## BAT2_N domain-containing protein (5579840) in Aedes aegypti

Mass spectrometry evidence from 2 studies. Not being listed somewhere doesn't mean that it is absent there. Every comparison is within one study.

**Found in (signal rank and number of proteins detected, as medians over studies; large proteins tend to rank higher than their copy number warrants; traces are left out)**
* Aag-2 cells; no. 780 of 1400 (1 study)
* Aag-2 cells (Aedes aegypti with Chikungunya virus); no. 740 of 1300 (1 study)
* testis (Aedes aegypti with Wolbachia pipientis); no. 1100 of 2400 (1 study)

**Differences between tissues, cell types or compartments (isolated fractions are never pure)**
* Aedes aegypti; early embryo vs testis: quantified only in testis (n=3)